# PTX3 (LamGL domain-containing protein) in Gallus gallus [R4GIZ2]

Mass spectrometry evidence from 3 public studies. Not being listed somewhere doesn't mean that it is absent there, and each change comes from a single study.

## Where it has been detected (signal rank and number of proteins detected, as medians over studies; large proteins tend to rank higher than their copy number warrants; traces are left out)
blood plasma — #360 of 660 (1 study)

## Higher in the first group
chondrogenic micromass cultures from chicken embryonic limb bud chondroprogenitor cells; day 6 vs day 1 of chondrogenic culture: 1.6x (n=3)

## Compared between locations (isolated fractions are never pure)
Gallus gallus embryo cells; migrasomes (collagen) vs cell body: 2.3x higher (n=3)
Gallus gallus embryo cells; migrasomes (trypsin) vs cell body: 1.9x higher (n=2)